Proteome of cultured primary mouse neurons expressing nuclear-targeted mutant alpha-synuclein-EGFP [1-449 of 899]

Primary mouse neurons were made to express a double-mutant, aggregation-prone form of human alpha-synuclein fused to EGFP and a nuclear localisation signal. Alpha-synuclein is the main component of Lewy bodies, the inclusions characteristic of Parkinson's disease. These are the baseline cultures, collected at day 6 without added pre-formed alpha-synuclein fibrils (PFF) and without heat shock, and whole-cell lysates were profiled by label-free proteomics.

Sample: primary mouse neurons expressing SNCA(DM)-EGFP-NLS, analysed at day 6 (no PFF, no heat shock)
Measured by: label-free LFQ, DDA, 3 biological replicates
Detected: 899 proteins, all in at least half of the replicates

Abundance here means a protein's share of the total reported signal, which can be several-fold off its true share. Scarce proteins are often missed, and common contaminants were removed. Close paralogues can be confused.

1. Tuba1a/Tuba3a Tubulin alpha-1A chain | 7.6%
2. Actg1 Actin, cytoplasmic 2 | 6.4%
3. Tubb4b Tubulin beta-4B chain | 3.8%
4. H4c1 Histone H4 | 2.4%
5. Hist1h2ap/Hist1h2ao/Hist1h2an/… Histone H2A type 1-P | 2.3%
6. Hist1h2bp/H2bc12/H2bc4/… Histone H2B type 1-P | 2.2%
7. Vim Vimentin | 2%
8. Nme1 Nucleoside diphosphate kinase A | 2%
9. H3c2 Histone H3.2 | 1.7%
10. Ckb Creatine kinase B-type | 1.5%
11. Eef1a1 Elongation factor 1-alpha 1 | 1.3%
12. Hspa8 Heat shock cognate 71 kDa protein | 1.3%
13. Atp5f1a ATP synthase F(1) complex subunit alpha, mitochondrial | 1.1%
14. Ddx5 Probable ATP-dependent RNA helicase DDX5 | 1%
15. Slc25a4 ADP/ATP translocase 1 | 1%
16. Ywhae 14-3-3 protein epsilon | 0.99%
17. Basp1 Brain acid soluble protein 1 | 0.94%
18. Atp5f1b ATP synthase F(1) complex catalytic subunit beta, mitochondrial | 0.93%
19. Mdh2 Malate dehydrogenase, mitochondrial | 0.89%
20. Atp1a3 Sodium/potassium-transporting ATPase subunit alpha-3 | 0.87%
21. Hsp90ab1 Heat shock protein HSP 90-beta | 0.78%
22. Ywhaz 14-3-3 protein zeta/delta | 0.76%
23. Tubb2b Tubulin beta-2B chain | 0.71%
24. Calm3/Calm2/Calm1/… Calmodulin-3 | 0.7%
25. Cfl1 Cofilin-1 | 0.69%
26. Dpysl2 Dihydropyrimidinase-related protein 2 | 0.68%
27. Gapdh Glyceraldehyde-3-phosphate dehydrogenase | 0.67%
28. Aldoa Fructose-bisphosphate aldolase A | 0.66%
29. Eno1 Alpha-enolase | 0.65%
30. Cltc Clathrin heavy chain 1 | 0.64%
31. Dpysl3 Dihydropyrimidinase-related protein 3 | 0.62%
32. Pkm Pyruvate kinase PKM | 0.59%
33. Pgk1 Phosphoglycerate kinase 1 | 0.58%
34. Crmp1 Dihydropyrimidinase-related protein 1 | 0.56%
35. Ncam1 Neural cell adhesion molecule 1 | 0.53%
36. Sptan1 Spectrin alpha chain, non-erythrocytic 1 | 0.53%
37. Vdac1 Non-selective voltage-gated ion channel VDAC1 | 0.52%
38. Uchl1 Ubiquitin carboxyl-terminal hydrolase isozyme L1 | 0.52%
39. Gnao1 Guanine nucleotide-binding protein G(o) subunit alpha | 0.51%
40. Gpm6a Neuronal membrane glycoprotein M6-a | 0.51%
41. Tubb5 Tubulin beta-5 chain | 0.5%
42. Rps27a/Uba52/Ubb/… Ubiquitin-ribosomal protein eS31 fusion protein | 0.5%
43. Ppia Peptidyl-prolyl cis-trans isomerase A | 0.45%
44. Aco2 Aconitate hydratase, mitochondrial | 0.45%
45. Eef2 Elongation factor 2 | 0.41%
46. Gnb1 Guanine nucleotide-binding protein G(I)/G(S)/G(T) subunit beta-1 | 0.41%
47. Map1b Microtubule-associated protein 1B | 0.41%
48. Gap43 Neuromodulin | 0.41%
49. Prdx2 Peroxiredoxin-2 | 0.4%
50. Gfap Glial fibrillary acidic protein | 0.4%
51. Hspd1 60 kDa heat shock protein, mitochondrial | 0.39%
52. Snca Alpha-synuclein | 0.34%
53. Tubb3 Tubulin beta-3 chain | 0.34%
54. Sptbn1 Spectrin beta chain, non-erythrocytic 1 | 0.34%
55. Prdx1 Peroxiredoxin-1 | 0.33%
56. Dync1h1 Cytoplasmic dynein 1 heavy chain 1 | 0.33%
57. Prdx6 Peroxiredoxin-6 | 0.33%
58. Mdh1 Malate dehydrogenase, cytoplasmic | 0.31%
59. Got2 Aspartate aminotransferase, mitochondrial | 0.29%
60. Atp1b1 Sodium/potassium-transporting ATPase subunit beta-1 | 0.28%
61. Myh10 Myosin-10 | 0.28%
62. Gpx4 Phospholipid hydroperoxide glutathione peroxidase GPX4 | 0.27%
63. Tuba1b Tubulin alpha-1B chain | 0.27%
64. Cs Citrate synthase, mitochondrial | 0.27%
65. Pebp1 Phosphatidylethanolamine-binding protein 1 | 0.27%
66. Ldha L-lactate dehydrogenase A chain | 0.26%
67. Map2 Microtubule-associated protein 2 | 0.23%
68. Ppp2r1a Serine/threonine-protein phosphatase 2A 65 kDa regulatory subunit A alpha isoform | 0.23%
69. Ldhb L-lactate dehydrogenase B chain | 0.23%
70. Gdi2 Rab GDP dissociation inhibitor beta | 0.22%
71. Dpysl5 Dihydropyrimidinase-related protein 5 | 0.22%
72. Uba1 Ubiquitin-like modifier-activating enzyme 1 | 0.22%
73. Hsp90aa1 Heat shock protein HSP 90-alpha | 0.22%
74. Tkt Transketolase | 0.22%
75. Vcp Transitional endoplasmic reticulum ATPase | 0.22%
76. Mapt Microtubule-associated protein tau | 0.22%
77. Ywhab 14-3-3 protein beta/alpha | 0.21%
78. Gstm1 Glutathione S-transferase Mu 1 | 0.21%
79. Calr Calreticulin | 0.2%
80. Slc25a3 Solute carrier family 25 member 3 | 0.2%
81. Ywhag 14-3-3 protein gamma | 0.2%
82. Npc2 NPC intracellular cholesterol transporter 2 | 0.19%
83. Ttn Titin | 0.19%, detected in 2 of 3
84. Ywhaq 14-3-3 protein theta | 0.19%
85. Fabp7 Fatty acid-binding protein, brain | 0.18%
86. Camk2b Calcium/calmodulin-dependent protein kinase type II subunit beta | 0.18%
87. Hspa5 Endoplasmic reticulum chaperone BiP | 0.18%
88. Pgam1 Phosphoglycerate mutase 1 | 0.18%
89. Acat1 Acetyl-CoA acetyltransferase, mitochondrial | 0.18%
90. Actc1/Acta2/Actg2/… Actin, alpha cardiac muscle 1 | 0.18%
91. Hspa9 Stress-70 protein, mitochondrial | 0.18%
92. Marcks Myristoylated alanine-rich C-kinase substrate | 0.17%
93. Hnrnpa2b1 Heterogeneous nuclear ribonucleoproteins A2/B1 | 0.17%
94. Hnrnpk Heterogeneous nuclear ribonucleoprotein K | 0.17%
95. Ywhah 14-3-3 protein eta | 0.17%
96. Vdac2 Non-selective voltage-gated ion channel VDAC2 | 0.16%
97. Tpi1 Triosephosphate isomerase | 0.16%
98. Gpc4 Glypican-4 | 0.16%
99. Syn1 Synapsin-1 | 0.16%, detected in 2 of 3
100. Pdia3 Protein disulfide-isomerase A3 | 0.16%
101. Cct3 T-complex protein 1 subunit gamma | 0.15%
102. Stxbp1 Syntaxin-binding protein 1 | 0.15%
103. Fscn1 Fascin | 0.15%
104. Flna Filamin-A | 0.15%
105. Ap2b1 AP-2 complex subunit beta | 0.15%
106. Uqcrc2 Cytochrome b-c1 complex subunit 2, mitochondrial | 0.15%
107. Rps16 Small ribosomal subunit protein uS9 | 0.14%
108. Oxct1 Succinyl-CoA:3-ketoacid coenzyme A transferase 1, mitochondrial | 0.14%
109. Hnrnpa1 Heterogeneous nuclear ribonucleoprotein A1 | 0.14%
110. Stmn1 Stathmin | 0.14%
111. Slc25a5 ADP/ATP translocase 2 | 0.13%
112. Fasn Fatty acid synthase | 0.13%
113. Uqcrc1 Cytochrome b-c1 complex subunit 1, mitochondrial | 0.13%
114. Hnrnpu Heterogeneous nuclear ribonucleoprotein U | 0.13%
115. Atp1a1 Sodium/potassium-transporting ATPase subunit alpha-1 | 0.13%
116. Ran/Rasl2-9 GTP-binding nuclear protein Ran | 0.13%
117. Hspa4 Heat shock 70 kDa protein 4 | 0.13%
118. Hsp90b1 Endoplasmin | 0.13%
119. Sod1 Superoxide dismutase [Cu-Zn] | 0.12%
120. Atp5f1c ATP synthase F(1) complex subunit gamma, mitochondrial | 0.12%
121. Rac1/Rac2 Ras-related C3 botulinum toxin substrate 1 | 0.12%
122. Dbn1 Drebrin | 0.12%
123. Ass1 Argininosuccinate synthase | 0.12%
124. Ephx1 Epoxide hydrolase 1 | 0.12%
125. Rpl11 Large ribosomal subunit protein uL5 | 0.12%
126. Hk1 Hexokinase-1 | 0.12%
127. Atp6v1b2 V-type proton ATPase subunit B, brain isoform | 0.12%
128. Vdac3 Non-selective voltage-gated ion channel VDAC3 | 0.12%
129. Atp6v1a V-type proton ATPase catalytic subunit A | 0.12%
130. Atp5po ATP synthase peripheral stalk subunit OSCP, mitochondrial | 0.11%
131. Wdr1 WD repeat-containing protein 1 | 0.11%
132. Tpm3-rs7 Tropomyosin 3, related sequence 7 | 0.11%
133. Psap Prosaposin | 0.11%
134. Myh9 Myosin-9 | 0.11%
135. Dbi Acyl-CoA-binding protein | 0.11%
136. H1-3 Histone H1.3 | 0.11%
137. Anxa5 Annexin A5 | 0.11%
138. Tufm Elongation factor Tu, mitochondrial | 0.11%
139. Phb2 Prohibitin-2 | 0.11%
140. Oat Ornithine aminotransferase, mitochondrial | 0.11%
141. Actn4 Alpha-actinin-4 | 0.11%
142. Gpi Glucose-6-phosphate isomerase | 0.11%
143. Gnb2 Guanine nucleotide-binding protein G(I)/G(S)/G(T) subunit beta-2 | 0.11%
144. Fabp5 Fatty acid-binding protein 5 | 0.11%
145. Hnrnpl Heterogeneous nuclear ribonucleoprotein L | 0.11%
146. Dclk1 Serine/threonine-protein kinase DCLK1 | 0.11%
147. Phb1 Prohibitin 1 | 0.11%
148. Rab6b Ras-related protein Rab-6B | 0.11%
149. Glud1 Glutamate dehydrogenase 1, mitochondrial | 0.11%
150. Idh3a Isocitrate dehydrogenase [NAD] subunit alpha, mitochondrial | 0.1%
151. Gdi1 Rab GDP dissociation inhibitor alpha | 0.1%
152. Sdha Succinate dehydrogenase [ubiquinone] flavoprotein subunit, mitochondrial | 0.1%
153. Mtco2 Cytochrome c oxidase subunit 2 | 0.1%
154. Atp5pd ATP synthase peripheral stalk subunit d, mitochondrial | 0.1%
155. Nsf Vesicle-fusing ATPase | 0.1%
156. Cse1l Exportin-2 | 0.1%, detected in 2 of 3
157. Hnrnpa3 Heterogeneous nuclear ribonucleoprotein A3 | 0.1%
158. Prdx5 Peroxiredoxin-5, mitochondrial | 0.099%
159. Rtn1 Reticulon-1 | 0.096%
160. Hspe1 10 kDa heat shock protein, mitochondrial | 0.096%
161. Rplp0 Large ribosomal subunit protein uL10 | 0.096%
162. Pygb Glycogen phosphorylase, brain form | 0.096%
163. Cox4i1 Cytochrome c oxidase subunit 4 isoform 1, mitochondrial | 0.096%
164. Tcp1 T-complex protein 1 subunit alpha | 0.095%
165. Aldoc Fructose-bisphosphate aldolase C | 0.095%
166. Camk2a Calcium/calmodulin-dependent protein kinase type II subunit alpha | 0.094%
167. Cotl1 Coactosin-like protein | 0.094%
168. Cct8 T-complex protein 1 subunit theta | 0.093%
169. Dstn Destrin | 0.093%
170. Flnb Filamin-B | 0.092%
171. Mapre1 Microtubule-associated protein RP/EB family member 1 | 0.091%
172. Hadha Trifunctional enzyme subunit alpha, mitochondrial | 0.09%
173. Rack1 Small ribosomal subunit protein RACK1 | 0.089%
174. Aldh2 Aldehyde dehydrogenase, mitochondrial | 0.088%
175. Anxa3 Annexin A3 | 0.088%
176. Cntn1 Contactin-1 | 0.087%
177. Ctsd Cathepsin D | 0.086%
178. Eef1g Elongation factor 1-gamma | 0.084%
179. Rab1a Ras-related protein Rab-1A | 0.084%
180. Got1 Aspartate aminotransferase, cytoplasmic | 0.082%
181. Rtn4 Reticulon-4 | 0.081%
182. Slc25a22 Mitochondrial glutamate carrier 1 | 0.081%
183. Canx Calnexin | 0.079%
184. Arhgdia Rho GDP-dissociation inhibitor 1 | 0.078%
185. Msn Moesin | 0.078%
186. Rps3a Small ribosomal subunit protein eS1 | 0.077%
187. Ap2a1 AP-2 complex subunit alpha-1 | 0.076%
188. Rps3 Small ribosomal subunit protein uS3 | 0.075%
189. Atp2b1 Plasma membrane calcium-transporting ATPase 1 | 0.075%
190. Rpn1 Dolichyl-diphosphooligosaccharide--protein glycosyltransferase subunit 1 | 0.075%
191. Rps9 Small ribosomal subunit protein uS4 | 0.074%
192. Cct6a T-complex protein 1 subunit zeta | 0.074%
193. Rab7a Ras-related protein Rab-7a | 0.074%
194. Ogdh 2-oxoglutarate dehydrogenase complex component E1 | 0.073%
195. Slc25a12 Electrogenic aspartate/glutamate antiporter SLC25A12, mitochondrial | 0.073%
196. Ctsb Cathepsin B | 0.073%
197. Matr3 Matrin-3 | 0.073%
198. Eif4a1 Eukaryotic initiation factor 4A-I | 0.072%
199. Pfn1 Profilin-1 | 0.072%
200. Pc Pyruvate carboxylase, mitochondrial | 0.072%
201. Idh1 Isocitrate dehydrogenase [NADP] cytoplasmic | 0.072%
202. Cap1 Adenylyl cyclase-associated protein 1 | 0.072%
203. Gnaq Guanine nucleotide-binding protein G(q) subunit alpha | 0.071%
204. Rps8 Small ribosomal subunit protein eS8 | 0.069%
205. Marcksl1 MARCKS-related protein | 0.069%
206. Npm1 Nucleophosmin | 0.069%
207. Napb Beta-soluble NSF attachment protein | 0.068%, detected in 2 of 3
208. Vps35 Vacuolar protein sorting-associated protein 35 | 0.068%
209. Vcl Vinculin | 0.066%, detected in 2 of 3
210. Ppp1ca Serine/threonine-protein phosphatase PP1-alpha catalytic subunit | 0.066%
211. Mapk1 Mitogen-activated protein kinase 1 | 0.066%
212. Lgals1 Galectin-1 | 0.066%, detected in 2 of 3
213. Idh2 Isocitrate dehydrogenase [NADP], mitochondrial | 0.066%
214. Scrn1 Secernin-1 | 0.066%
215. Dlat Dihydrolipoyllysine-residue acetyltransferase component of pyruvate dehydrogenase complex, mitochondrial | 0.066%
216. Rps4x Small ribosomal subunit protein eS4 | 0.065%
217. Hint1 Adenosine 5'-monophosphoramidase HINT1 | 0.065%
218. Tbcb Tubulin-folding cofactor B | 0.065%, detected in 2 of 3
219. Rpl7a Large ribosomal subunit protein eL8 | 0.064%
220. Gnai2 Guanine nucleotide-binding protein G(i) subunit alpha-2 | 0.064%
221. Sod2 Superoxide dismutase [Mn], mitochondrial | 0.064%
222. Rpl7 Large ribosomal subunit protein uL30 | 0.064%
223. Hnrnph1 Heterogeneous nuclear ribonucleoprotein H | 0.063%
224. Arf5 ADP-ribosylation factor 5 | 0.063%
225. Snap91 Clathrin coat assembly protein AP180 | 0.063%
226. Rab11b/Rab11a Ras-related protein Rab-11B | 0.063%
227. Esd S-formylglutathione hydrolase | 0.063%
228. Kpnb1 Importin subunit beta-1 | 0.063%
229. Bdh1 D-beta-hydroxybutyrate dehydrogenase, mitochondrial | 0.063%
230. Pcbp2 Poly(rC)-binding protein 2 | 0.062%
231. Mtch2 Mitochondrial carrier homolog 2 | 0.062%
232. Rplp2 Large ribosomal subunit protein P2 | 0.061%
233. Crip2 Cysteine-rich protein 2 | 0.06%, detected in 2 of 3
234. Ptma Prothymosin alpha | 0.059%
235. Rpsa Small ribosomal subunit protein uS2 | 0.059%
236. Rpl15 Large ribosomal subunit protein eL15 | 0.058%
237. Rab10 Ras-related protein Rab-10 | 0.058%
238. Cd81 CD81 antigen | 0.058%
239. Atp5pb ATP synthase peripheral stalk subunit b, mitochondrial | 0.057%
240. Nme2 Nucleoside diphosphate kinase B | 0.057%
241. Cct2 T-complex protein 1 subunit beta | 0.057%
242. Stx1b Syntaxin-1B | 0.056%
243. Sucla2 Succinate--CoA ligase [ADP-forming] subunit beta, mitochondrial | 0.056%
244. Stip1 Stress-induced-phosphoprotein 1 | 0.056%
245. Septin7 Septin-7 | 0.056%
246. Map1a Microtubule-associated protein 1A | 0.056%
247. Actr3 Actin-related protein 3 | 0.055%
248. Ndufs1 NADH-ubiquinone oxidoreductase 75 kDa subunit, mitochondrial | 0.055%
249. Txn Thioredoxin | 0.055%
250. Cct4 T-complex protein 1 subunit delta | 0.055%
251. Immt MICOS complex subunit Mic60 | 0.055%
252. Atp5f1e ATP synthase F(1) complex subunit epsilon, mitochondrial | 0.055%
253. Ank2 Ankyrin-2 | 0.055%
254. H2az2/H2az1 Histone H2A.V | 0.055%
255. H2ac21 Histone H2A type 2-B | 0.055%, detected in 2 of 3
256. Etfa Electron transfer flavoprotein subunit alpha, mitochondrial | 0.054%
257. Usp5 Ubiquitin carboxyl-terminal hydrolase 5 | 0.054%
258. Cct5 T-complex protein 1 subunit epsilon | 0.054%
259. Dld Dihydrolipoyl dehydrogenase, mitochondrial | 0.054%
260. Sncb Beta-synuclein | 0.054%
261. Cand1 Cullin-associated NEDD8-dissociated protein 1 | 0.054%
262. Myl6 Myosin light polypeptide 6 | 0.054%
263. Thy1 Thy-1 membrane glycoprotein | 0.054%
264. Atp5f1d ATP synthase F(1) complex subunit delta, mitochondrial | 0.053%
265. Pdhb Pyruvate dehydrogenase E1 component subunit beta, mitochondrial | 0.053%
266. Mif Macrophage migration inhibitory factor | 0.052%
267. Idh3b Isocitrate dehydrogenase | 0.052%
268. Hnrnpd Heterogeneous nuclear ribonucleoprotein D0 | 0.051%
269. Hmgb1 High mobility group protein B1 | 0.051%, detected in 2 of 3
270. Atp6v0a1 V-type proton ATPase 116 kDa subunit a 1 | 0.05%
271. Syp Synaptophysin | 0.049%
272. Gpm6b Neuronal membrane glycoprotein M6-b | 0.049%
273. Ap2a2 AP-2 complex subunit alpha-2 | 0.049%
274. Cyb5r3 NADH-cytochrome b5 reductase 3 | 0.048%
275. Myo5a Unconventional myosin-Va | 0.048%
276. Rps11 Small ribosomal subunit protein uS17 | 0.048%
277. Ncl Nucleolin | 0.048%
278. Rplp1 Large ribosomal subunit protein P1 | 0.048%
279. Slc3a2 Amino acid transporter heavy chain SLC3A2 | 0.048%
280. Ppp3ca Protein phosphatase 3 catalytic subunit alpha | 0.048%
281. Dnajc5 DnaJ homolog subfamily C member 5 | 0.047%
282. Rpl4 Large ribosomal subunit protein uL4 | 0.047%
283. Prkaca cAMP-dependent protein kinase catalytic subunit alpha | 0.047%
284. Septin5 Septin-5 | 0.046%
285. Dlst Dihydrolipoyllysine-residue succinyltransferase component of 2-oxoglutarate dehydrogenase complex, mitochondrial | 0.046%
286. Pdha1 Pyruvate dehydrogenase E1 component subunit alpha, somatic form, mitochondrial | 0.046%
287. Cxadr Coxsackievirus and adenovirus receptor homolog | 0.046%
288. Rtn3 Reticulon-3 | 0.046%
289. Septin3 Neuronal-specific septin-3 | 0.046%
290. Rab3a Ras-related protein Rab-3A | 0.046%
291. Atp2a2 Sarcoplasmic/endoplasmic reticulum calcium ATPase 2 | 0.046%
292. Syncrip Heterogeneous nuclear ribonucleoprotein Q | 0.045%
293. Serpinh1 Serpin H1 | 0.045%, detected in 2 of 3
294. Rpl30 Large ribosomal subunit protein eL30 | 0.045%
295. Cycs Cytochrome c, somatic | 0.045%
296. Ipo5 Importin-5 | 0.045%, detected in 2 of 3
297. Cct7 T-complex protein 1 subunit eta | 0.045%
298. Idh3g Isocitrate dehydrogenase [NAD] subunit gamma 1, mitochondrial | 0.045%
299. Rpl12 Large ribosomal subunit protein uL11 | 0.044%
300. Rps2 Small ribosomal subunit protein uS5 | 0.044%
301. Arpc2 Actin-related protein 2/3 complex subunit 2 | 0.044%
302. Arpc1a Actin-related protein 2/3 complex subunit 1A | 0.044%
303. Atp5pf ATP synthase peripheral stalk subunit F6, mitochondrial | 0.044%
304. Capza2 F-actin-capping protein subunit alpha-2 | 0.044%
305. Fh Fumarate hydratase, mitochondrial | 0.044%
306. Psma7 Proteasome subunit alpha type-7 | 0.043%
307. Pcbp1 Poly(rC)-binding protein 1 | 0.043%
308. Mapre2 Microtubule-associated protein RP/EB family member 2 | 0.043%
309. Pgrmc1 Membrane-associated progesterone receptor component 1 | 0.042%
310. Coro1a Coronin-1A | 0.042%, detected in 2 of 3
311. Rpl6 Large ribosomal subunit protein eL6 | 0.042%
312. Pacsin1 Protein kinase C and casein kinase substrate in neurons protein 1 | 0.042%, detected in 2 of 3
313. Rpl8 Large ribosomal subunit protein uL2 | 0.042%
314. Anp32a Acidic leucine-rich nuclear phosphoprotein 32 family member A | 0.042%
315. Rab2a Ras-related protein Rab-2A | 0.042%
316. Camkv CaM kinase-like vesicle-associated protein | 0.041%
317. Slc1a3 Excitatory amino acid transporter 1 | 0.041%, detected in 2 of 3
318. P4hb Protein disulfide-isomerase | 0.041%
319. Dcx Neuronal migration protein doublecortin | 0.041%
320. Dpysl4 Dihydropyrimidinase-related protein 4 | 0.041%
321. Ckmt1 Creatine kinase U-type, mitochondrial | 0.04%
322. Pa2g4 Proliferation-associated protein 2G4 | 0.04%
323. Dnm1 Dynamin-1 | 0.04%
324. Anxa2 Annexin A2 | 0.04%
325. Cd200 OX-2 membrane glycoprotein | 0.04%
326. Rab14 Ras-related protein Rab-14 | 0.04%
327. Npepps Puromycin-sensitive aminopeptidase | 0.04%
328. Ppib Peptidyl-prolyl cis-trans isomerase B | 0.04%
329. Syn2 Synapsin-2 | 0.039%
330. Abat 4-aminobutyrate aminotransferase, mitochondrial | 0.039%
331. Ndufa4 Cytochrome c oxidase subunit NDUFA4 | 0.039%
332. Dhrs1 Dehydrogenase/reductase SDR family member 1 | 0.039%
333. Hsd17b10 3-hydroxyacyl-CoA dehydrogenase type-2 | 0.039%
334. Vamp2/Vamp3 Vesicle-associated membrane protein 2 | 0.039%
335. Lrpprc Leucine-rich PPR motif-containing protein, mitochondrial | 0.039%
336. Macroh2a2 Core histone macro-H2A.2 | 0.039%
337. Pfkm ATP-dependent 6-phosphofructokinase, muscle type | 0.038%
338. Eef1b Elongation factor 1-beta | 0.038%
339. Pabpc1 Polyadenylate-binding protein 1 | 0.038%
340. Map6 Microtubule-associated protein 6 | 0.038%
341. Ptges3 Prostaglandin E synthase 3 | 0.038%
342. Rpl27a Large ribosomal subunit protein uL15 | 0.038%
343. Actn1 Alpha-actinin-1 | 0.038%, detected in 2 of 3
344. Hadhb Trifunctional enzyme subunit beta, mitochondrial | 0.038%
345. Macroh2a1 Core histone macro-H2A.1 | 0.038%
346. Rpl3 Large ribosomal subunit protein uL3 | 0.038%
347. Ppp2ca Serine/threonine-protein phosphatase 2A catalytic subunit alpha isoform | 0.038%
348. Glg1 Golgi apparatus protein 1 | 0.038%
349. Prkar2b cAMP-dependent protein kinase type II-beta regulatory subunit | 0.038%, detected in 2 of 3
350. Rps25 Small ribosomal subunit protein eS25 | 0.038%
351. Sfxn3 Sideroflexin-3 | 0.037%
352. Eif3l Eukaryotic translation initiation factor 3 subunit L | 0.037%, detected in 2 of 3
353. Park7 Parkinson disease protein 7 homolog | 0.037%
354. Psmb5 Proteasome subunit beta type-5 | 0.037%
355. Psma6 Proteasome subunit alpha type-6 | 0.037%
356. Clta Clathrin light chain A | 0.036%, detected in 2 of 3
357. Ap2m1 AP-2 complex subunit mu | 0.036%
358. Vapa Vesicle-associated membrane protein-associated protein A | 0.036%
359. Prdx3 Thioredoxin-dependent peroxide reductase, mitochondrial | 0.036%
360. Sfpq Splicing factor, proline- and glutamine-rich | 0.036%
361. Gstp1/Gstp2 Glutathione S-transferase P 1 | 0.036%, detected in 2 of 3
362. Apoe Apolipoprotein E | 0.036%
363. Rpl10a Large ribosomal subunit protein uL1 | 0.036%
364. Rbmxl1 RNA binding motif protein, X-linked-like-1 | 0.036%
365. Taldo1 Transaldolase | 0.036%
366. Gda Guanine deaminase | 0.036%
367. G3bp2 Ras GTPase-activating protein-binding protein 2 | 0.035%, detected in 2 of 3
368. Ncdn Neurochondrin | 0.035%, detected in 2 of 3
369. H1-4 Histone H1.4 | 0.035%
370. Gpd2 Glycerol-3-phosphate dehydrogenase, mitochondrial | 0.035%
371. Syt1 Synaptotagmin-1 | 0.035%
372. Tubb4a Tubulin beta-4A chain | 0.034%
373. Echs1 Enoyl-CoA hydratase, mitochondrial | 0.034%
374. Rps20 Small ribosomal subunit protein uS10 | 0.034%
375. Gatd3 Glutamine amidotransferase-like class 1 domain-containing protein 3, mitochondrial | 0.034%
376. Ppa1 Inorganic pyrophosphatase | 0.034%
377. Rps14 Small ribosomal subunit protein uS11 | 0.034%
378. Suclg1 Succinate--CoA ligase [ADP/GDP-forming] subunit alpha, mitochondrial | 0.034%
379. Fkbp4 Peptidyl-prolyl cis-trans isomerase FKBP4 | 0.034%
380. Gls Glutaminase kidney isoform, mitochondrial | 0.034%
381. Septin11 Septin-11 | 0.034%
382. Dnm1l Dynamin-1-like protein | 0.034%
383. Cyc1 Cytochrome c1, heme protein, mitochondrial | 0.034%
384. Cdc42 Cell division control protein 42 homolog | 0.033%
385. Add1 Alpha-adducin | 0.033%
386. Nbea Neurobeachin | 0.033%
387. Rps15a Small ribosomal subunit protein uS8 | 0.033%
388. Acot7 Cytosolic acyl coenzyme A thioester hydrolase | 0.033%
389. Cbr1 Carbonyl reductase [NADPH] 1 | 0.033%
390. Set Protein SET | 0.033%
391. Myo18a Unconventional myosin-XVIIIa | 0.033%
392. Akr1a1 Aldo-keto reductase family 1 member A1 | 0.033%
393. Cpe Carboxypeptidase E | 0.033%
394. Atp5if1 ATPase inhibitor, mitochondrial | 0.033%
395. Dctn2 Dynactin subunit 2 | 0.033%
396. Pdia6 Protein disulfide-isomerase A6 | 0.032%
397. Rab5c Ras-related protein Rab-5C | 0.032%
398. Actr1b Beta-centractin | 0.032%
399. Rps26 Small ribosomal subunit protein eS26 | 0.032%
400. Gsk3b Glycogen synthase kinase-3 beta | 0.032%
401. Pitpna Phosphatidylinositol transfer protein alpha isoform | 0.032%
402. Rpl23 Large ribosomal subunit protein uL14 | 0.032%
403. Kif5c Kinesin heavy chain isoform 5C | 0.032%
404. Ckap4 Cytoskeleton-associated protein 4 | 0.032%
405. Amph Amphiphysin | 0.032%, detected in 2 of 3
406. Etfb Electron transfer flavoprotein subunit beta | 0.032%
407. Eef1d Elongation factor 1-delta | 0.032%
408. Rpl14 Large ribosomal subunit protein eL14 | 0.031%
409. Psmd2 26S proteasome non-ATPase regulatory subunit 2 | 0.031%
410. Uqcrfs1 Cytochrome b-c1 complex subunit Rieske, mitochondrial | 0.031%
411. Actr1a Alpha-centractin | 0.031%
412. Sdhb Succinate dehydrogenase [ubiquinone] iron-sulfur subunit, mitochondrial | 0.031%
413. Arl8a ADP-ribosylation factor-like protein 8A | 0.031%
414. Sptbn2 Spectrin beta chain | 0.031%, detected in 2 of 3
415. Cltb Clathrin light chain B | 0.03%
416. Bsg Basigin | 0.03%
417. Septin6 Septin-6 | 0.03%
418. Ddah1 N(G),N(G)-dimethylarginine dimethylaminohydrolase 1 | 0.03%
419. Glul Glutamine synthetase | 0.03%
420. Vsnl1 Visinin-like protein 1 | 0.03%, detected in 2 of 3
421. Eprs1 Bifunctional glutamate/proline--tRNA ligase | 0.03%
422. Rpl18 Large ribosomal subunit protein eL18 | 0.03%
423. Rps12 Small ribosomal subunit protein eS12 | 0.03%
424. Rps6 Small ribosomal subunit protein eS6 | 0.03%
425. Atp6v0d1 V-type proton ATPase subunit d 1 | 0.03%
426. Ina Alpha-internexin | 0.029%
427. Rps13 Small ribosomal subunit protein uS15 | 0.029%
428. Otub1 Ubiquitin thioesterase OTUB1 | 0.029%
429. Ckap5 Cytoskeleton-associated protein 5 | 0.029%
430. Uqcrb Cytochrome b-c1 complex subunit 7 | 0.029%, detected in 2 of 3
431. Pafah1b1 Platelet-activating factor acetylhydrolase IB subunit beta | 0.029%
432. Cox6b1 Cytochrome c oxidase subunit 6B1 | 0.029%
433. Cox6c Cytochrome c oxidase subunit 6C | 0.029%
434. Atp6v1e1 V-type proton ATPase subunit E 1 | 0.029%
435. Hsph1 Heat shock protein 105 kDa | 0.029%
436. Tmsb4x Thymosin beta-4 | 0.029%, detected in 2 of 3
437. Ranbp1 Ran-specific GTPase-activating protein | 0.029%
438. Akap12 A-kinase anchor protein 12 | 0.029%
439. Skp1 S-phase kinase-associated protein 1 | 0.028%
440. Psmd11 26S proteasome non-ATPase regulatory subunit 11 | 0.028%
441. Dctn1 Dynactin subunit 1 | 0.028%
442. Spock2 Testican-2 | 0.028%, detected in 2 of 3
443. Tfrc Transferrin receptor protein 1 | 0.028%
444. Arpc4 Actin-related protein 2/3 complex subunit 4 | 0.028%
445. Psma1 Proteasome subunit alpha type-1 | 0.028%
446. Ube2n Ubiquitin-conjugating enzyme E2 N | 0.028%
447. Gars1 Glycine--tRNA ligase | 0.028%
448. Lrp1 Prolow-density lipoprotein receptor-related protein 1 | 0.028%
449. Aldh1a1 Aldehyde dehydrogenase 1A1 | 0.028%

Cytoskeletal proteins (tubulins, actin) and core histones lead the list. Neuronal proteins such as Basp1, Gap43, Ncam1, Gpm6a, Uchl1, Atp1a3 and the Dpysl/Crmp family are prominent. Gfap and vimentin are also detected, which indicates that astrocytes or other glial cells are present in the culture alongside the neurons.